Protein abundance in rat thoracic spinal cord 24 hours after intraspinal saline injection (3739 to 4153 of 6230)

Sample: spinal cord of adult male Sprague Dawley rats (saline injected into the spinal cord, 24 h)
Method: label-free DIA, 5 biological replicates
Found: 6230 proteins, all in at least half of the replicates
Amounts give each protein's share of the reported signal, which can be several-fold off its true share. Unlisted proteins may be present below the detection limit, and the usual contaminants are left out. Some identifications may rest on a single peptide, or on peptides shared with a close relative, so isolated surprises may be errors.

Nav1: 18 ppm
Fam234b: 18 ppm
Psme1-ps1: 18 ppm
Chmp7: 18 ppm
Fbxw17: 18 ppm
Abcb1: 18 ppm
Lsm12: 18 ppm
Rab31: 18 ppm
Ppcs: 18 ppm
Ctnnal1: 18 ppm
G6pc3: 18 ppm
Slc22a23: 18 ppm
Grm2: 18 ppm, found in 4 of 5
Cacna1e: 18 ppm, found in 4 of 5
Mrps31: 18 ppm
Atcay: 18 ppm
Plscr3: 18 ppm
Abhd17b: 18 ppm
Lyrm7: 18 ppm
Amacr: 18 ppm
Cog6: 18 ppm
Vwa5al1: 18 ppm
Dnaaf5: 18 ppm
Lamtor3: 18 ppm
Phyhd1: 18 ppm
Maged2: 18 ppm
Lpcat2: 18 ppm
Flad1: 18 ppm
Glg1: 17 ppm
Eefsec: 17 ppm
Eif2b4: 17 ppm
Ig kappa chain C region, A allele (P01836): 17 ppm
Akr1c15: 17 ppm
Lima1: 17 ppm
Cog2: 17 ppm
Eif2ak4: 17 ppm
Prxl2b: 17 ppm
Spon1: 17 ppm
Gfer: 17 ppm
Atpaf2: 17 ppm
Pcif1: 17 ppm, found in 4 of 5
Aspn: 17 ppm
Agap2: 17 ppm
S100a8: 17 ppm
Usp46: 17 ppm
ENSRNOG00000062828: 17 ppm
Stard5: 17 ppm
Mrpl4: 17 ppm
Mrpl47: 17 ppm
Plcb4: 17 ppm
Mcat: 17 ppm
Coq6: 17 ppm
Rp2: 17 ppm
Ube2q1: 17 ppm
M6pr: 17 ppm
ENSRNOG00000063109: 17 ppm
Mta1: 17 ppm
Vps37c: 17 ppm
Riok3: 17 ppm
Sec11a: 17 ppm
Gmpr2: 17 ppm
Ttc7b: 17 ppm
Myl6bl1: 17 ppm
Ctsf: 17 ppm
Aatk: 17 ppm, found in 3 of 5
Dgke: 17 ppm
Ig gamma-2C chain C region (P20762): 17 ppm
Gmppa: 17 ppm
ENSRNOG00000070269: 17 ppm
Ppp1r2: 17 ppm
Ctdnep1: 17 ppm
Msrb2: 17 ppm
Txnrd3: 17 ppm
Iba57: 17 ppm
Cdh5: 17 ppm
Snx30: 17 ppm
Naprt: 17 ppm
Tmcc3: 17 ppm
Txndc9: 17 ppm
Xpot: 17 ppm
Sap18: 17 ppm
Podxl: 17 ppm
Rab22a: 17 ppm
Cacnb4: 17 ppm
Cpd: 17 ppm
Tmem109: 17 ppm
Tmod3: 17 ppm
Hip1: 17 ppm
Nubp1: 17 ppm
Dapk3: 17 ppm
Fam114a1l1: 17 ppm
Emc4: 17 ppm
Suox: 17 ppm
Itm2c: 17 ppm
Col4a3: 17 ppm
Arhgef10: 17 ppm
Sf3a2: 17 ppm
Tmem255a: 17 ppm
Spock3: 17 ppm
Gtf2f1: 17 ppm
Kcnj16: 17 ppm
Ormdl2: 17 ppm
Lbr: 17 ppm
Rps15: 17 ppm
Kcna6: 17 ppm
Pam16: 17 ppm
Osbpl2: 17 ppm
Fastkd2: 17 ppm
Cmtm7: 17 ppm
Mrpl11: 17 ppm
Nudt19: 17 ppm
Mink1: 17 ppm
Polr2e: 17 ppm
Mug1: 17 ppm
Dgkq: 17 ppm
Klhl11: 17 ppm
Babam1: 17 ppm
Myh13: 17 ppm, found in 4 of 5
Nacad: 17 ppm
Spryd7: 17 ppm
Hmbs: 17 ppm
Cdc23: 17 ppm
Vamp5: 17 ppm
Cdh20: 17 ppm
Pabpn1: 17 ppm
Tbc1d4: 17 ppm
UPF0235 protein C15orf40 homolog (Q505I4): 16 ppm
Stx16: 16 ppm
Sgsm1: 16 ppm
Rwdd4: 16 ppm
Cfh: 16 ppm
Chat: 16 ppm
Mt3: 16 ppm
Spcs1: 16 ppm
Pick1: 16 ppm
Cpsf6: 16 ppm
Edc3: 16 ppm
Pigk: 16 ppm
Arhgef12: 16 ppm
Ntrk3: 16 ppm
C5h8orf34: 16 ppm, found in 4 of 5
Pcyt1a: 16 ppm
Sbf2: 16 ppm
Slc25a15: 16 ppm
Scn1b: 16 ppm
Uckl1: 16 ppm
Vwa1: 16 ppm
Pelo: 16 ppm
Poglut3: 16 ppm
Erap1: 16 ppm
Ccm2: 16 ppm
Cnih4: 16 ppm
Dut: 16 ppm
ENSRNOG00000064024: 16 ppm
Sars2: 16 ppm
Vwf: 16 ppm
Khk: 16 ppm
Tango2: 16 ppm
Sash1: 16 ppm
Wls: 16 ppm
Lysmd2: 16 ppm
Rnf170: 16 ppm
Scfd2: 16 ppm
Zfyve19: 16 ppm
Rpl29: 16 ppm
Carmil2: 16 ppm
Camk1: 16 ppm
Timm10: 16 ppm
Ppp1r9a: 16 ppm
Crbn: 16 ppm
Inpp5k: 16 ppm
Cep97: 16 ppm
Dpm3: 16 ppm
Hccs: 16 ppm
Rab9a: 16 ppm
Lrrfip2: 16 ppm
Tex264: 16 ppm
Card19: 16 ppm
Dhrs2: 16 ppm
Dennd2c: 16 ppm
Wwp1: 16 ppm
Faim2: 16 ppm
Th: 16 ppm
Lyz1/Lyz2: 16 ppm
Avl9: 16 ppm
Vcam1: 16 ppm
Tcea1: 16 ppm
Chmp6: 16 ppm
Atp4a: 16 ppm
Rnf123: 16 ppm
Ophn1: 16 ppm
Ttc9: 16 ppm
Wwox: 16 ppm
Washc3: 16 ppm
Aamdc: 16 ppm
Maip1: 16 ppm
Mvb12b: 16 ppm
Nrk: 16 ppm
Aida: 16 ppm
Ubac1: 16 ppm
Dpt: 16 ppm
Mrpl39: 16 ppm
Srrm1: 16 ppm
Pcbp4: 16 ppm
Akt1s1: 16 ppm
Eef1akmt2: 16 ppm
Hrg: 16 ppm
Mycbp: 16 ppm
Slc6a17: 16 ppm
Fam98b: 16 ppm
Dmxl1: 16 ppm
Hsd17b8: 16 ppm
Rab12: 16 ppm
Pdlim1: 15 ppm
Slc4a10: 15 ppm
F13a1: 15 ppm
Mical3: 15 ppm
Itfg1: 15 ppm
Ankrd13a: 15 ppm
Slk: 15 ppm
Xrcc1: 15 ppm
Isca1: 15 ppm
Mocs2: 15 ppm
Rnf213: 15 ppm
Crot: 15 ppm
Ufl1: 15 ppm
Lrrc40: 15 ppm
Wdr20: 15 ppm
Nme7: 15 ppm
Sco1: 15 ppm
Trim9: 15 ppm
Tab1: 15 ppm
Snrpa: 15 ppm
Timm8b: 15 ppm
Tm9sf4: 15 ppm
Mboat7: 15 ppm
Endog: 15 ppm
Mtmr7: 15 ppm
Mtres1: 15 ppm
Tk2: 15 ppm
Nop58: 15 ppm
Ddhd1: 15 ppm
Sec24b: 15 ppm
Plekho2: 15 ppm
Grb14: 15 ppm
Ubl3: 15 ppm
Gtf2b: 15 ppm, found in 4 of 5
Frmd8: 15 ppm
Smarca5: 15 ppm
Spag1: 15 ppm
Ndufaf7: 15 ppm
Csnk1g3: 15 ppm
Lama5: 15 ppm
Irgm: 15 ppm
Rlc-a: 15 ppm
Coq10a: 15 ppm
Crybg3: 15 ppm
Rims1: 15 ppm
Ciao3: 15 ppm
Rbfox3: 15 ppm
Ptprs: 15 ppm
Adcy5: 15 ppm
Hs1bp3: 15 ppm
Cds1: 15 ppm
C2cd2: 15 ppm
Carm1: 15 ppm
Adar: 15 ppm
Brcc3: 15 ppm
Gna12: 15 ppm
Mob4: 15 ppm
Rbck1: 15 ppm
Brap: 15 ppm
Hdac5: 15 ppm
Ciao1: 15 ppm
Eny2: 15 ppm
Hm13: 15 ppm
Magi1: 15 ppm
Cdkn1b: 15 ppm
Rbbp4-ps2: 15 ppm
Rab34: 15 ppm
Ubap2l: 15 ppm
Paqr8: 15 ppm
Col14a1: 15 ppm
Prkcd: 15 ppm
Tax1bp1: 15 ppm, found in 4 of 5
Sf3b1: 15 ppm
Mob2: 15 ppm
Rbsn: 15 ppm
Mlycd: 15 ppm
Gcat: 15 ppm
Qsox2: 15 ppm, found in 3 of 5
Pnck: 15 ppm
Mlst8: 15 ppm
Tusc2: 15 ppm
Slc15a4: 15 ppm
Galk2: 15 ppm
Mrpl46: 15 ppm
Mrgpre: 15 ppm
Cpox: 15 ppm
Cdh6: 15 ppm
Elovl1: 15 ppm
Clybl: 15 ppm
Hcn1: 15 ppm
Enpp2: 15 ppm
Nubp2: 15 ppm
Letmd1: 15 ppm
Pdlim3: 14 ppm
Scyl2: 14 ppm
Msrb3: 14 ppm
Sgpl1: 14 ppm
Fbl: 14 ppm
Ankrd49: 14 ppm, found in 3 of 5
Apoa1: 14 ppm
Sf3a3: 14 ppm
Ndufaf4: 14 ppm
Prkab2: 14 ppm
Agfg2: 14 ppm
Cbx3: 14 ppm
Ppp1r12c: 14 ppm
Rusf1: 14 ppm
Tial1: 14 ppm
Vgf: 14 ppm
Zdhhc9: 14 ppm, found in 4 of 5
Aga: 14 ppm, found in 3 of 5
Ppef1: 14 ppm
Tmlhe: 14 ppm
Dpp4: 14 ppm
Snrnp70: 14 ppm
Commd2: 14 ppm
Stmn3: 14 ppm
Hypk: 14 ppm
Neo1: 14 ppm
Wdr45: 14 ppm
Adhfe1: 14 ppm
Rufy2: 14 ppm
Fam131b: 14 ppm
Btbd8: 14 ppm
Ccdc124: 14 ppm
Homer1: 14 ppm
Gid8: 14 ppm
Cstpp1: 14 ppm
Npr2: 14 ppm
Dhrsx: 14 ppm
Ccdc127: 14 ppm
Hectd3: 14 ppm
Lsm1: 14 ppm
Cntf: 14 ppm
Commd5: 14 ppm
Daglb: 14 ppm
Tmem120a: 14 ppm
Aspg: 14 ppm
Asah2: 14 ppm
Cetn2: 14 ppm
Bsdc1: 14 ppm
Fbn2: 14 ppm
Wfs1: 14 ppm
Cabp1: 14 ppm
Pcsk2: 14 ppm
Slc25a24: 14 ppm
Slc4a1: 14 ppm
Htatsf1: 14 ppm
Commd7: 14 ppm
Rit2: 14 ppm
Rabl2: 14 ppm
Mms19: 14 ppm
Mtdh: 14 ppm
Slc12a9: 14 ppm
Sorl1: 14 ppm
Clcn6: 14 ppm
Pcdh7: 14 ppm
Prpf6: 14 ppm
Itga3: 14 ppm
Cdk14: 14 ppm
Stxbp2: 14 ppm
Ubtf: 14 ppm
ENSRNOG00000067083: 14 ppm
Uevld: 14 ppm
Otulin: 14 ppm
Prps2: 14 ppm
Bphl: 14 ppm
Reps2: 14 ppm
Col3a1: 14 ppm
Slc5a6: 14 ppm, found in 3 of 5
Ppp1r12a: 14 ppm
Itih4: 14 ppm
Macrod2: 14 ppm
Vkorc1: 14 ppm
Chpt1: 14 ppm
Adgrl3: 14 ppm
Gpc5: 14 ppm
Sez6l2: 14 ppm
Sirt3: 14 ppm
Cc2d1a: 14 ppm
Amfr: 14 ppm
Cttnbp2: 14 ppm
Cops7b: 14 ppm
Trpv2: 14 ppm
Jagn1: 14 ppm
Reep3: 14 ppm
Wdr45b: 14 ppm
Mmgt1: 14 ppm
Telo2: 14 ppm
Slc2a13: 14 ppm
Aox3: 14 ppm
Zbtb8os: 14 ppm
Rims2: 14 ppm
Tor1aip1: 14 ppm
Dnajc8: 14 ppm
Ankrd40: 14 ppm
Faah: 14 ppm
Phaf1: 14 ppm
Yars2: 14 ppm
L2hgdh: 13 ppm
Asap2: 13 ppm
Dars2: 13 ppm